SPCC594.02c, Uncharacterized protein C594.02c, Schizosaccharomyces pombe

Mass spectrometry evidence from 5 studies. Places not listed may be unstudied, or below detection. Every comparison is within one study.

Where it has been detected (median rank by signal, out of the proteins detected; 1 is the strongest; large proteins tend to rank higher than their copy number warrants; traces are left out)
• cultured cells	no. 1200 of 2400 (3 studies, 1100 to 1300)

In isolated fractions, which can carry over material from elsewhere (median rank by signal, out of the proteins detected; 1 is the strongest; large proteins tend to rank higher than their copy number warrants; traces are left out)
• cultured cells, culture medium	no. 260 of 2800 (1 study)

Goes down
• Schizosaccharomyces pombe whole-cell lysates | phosphate-free medium for 24 h vs before starvation | 1.7-fold
• culture medium of Schizosaccharomyces pombe cells grown in defined synthetic medium for 12 h | phosphate starvation for 12 h vs phosphate-replete medium | 1.7-fold (n=3)